Glycine max GLYMA_14G038200 – Cysteine proteinase inhibitor

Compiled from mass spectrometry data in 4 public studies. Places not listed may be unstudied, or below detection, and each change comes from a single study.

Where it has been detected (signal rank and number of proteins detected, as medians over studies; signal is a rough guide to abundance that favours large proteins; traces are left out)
- miso (microbial community with Glycine max)	rank 420 of 1200 (1 study)
- leaf	rank 490 of 1300 (2 studies, 340 to 650)
- tofu	rank 570 of 1300 (1 study)
- leaf (Glycine max with Tetranychus urticae)	rank 520 of 840 (1 study)
- root	rank 2600 of 5500 (1 study)

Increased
- first trifoliate leaves of soybean (Williams 82) seedlings grown hydroponically | low phosphate vs high phosphate | 1.8x (n=3)
- leaves of soybean plants (Glycine max) | Tetranychus urticae infestation (21 days) vs not infested | 2.6x (n=3)
- roots including hypocotyl of 4-day-old soybean seedlings, flooding-tolerant mutant line | flooding (2 days) vs non-flooded, in mutant line | 1.8x (n=3)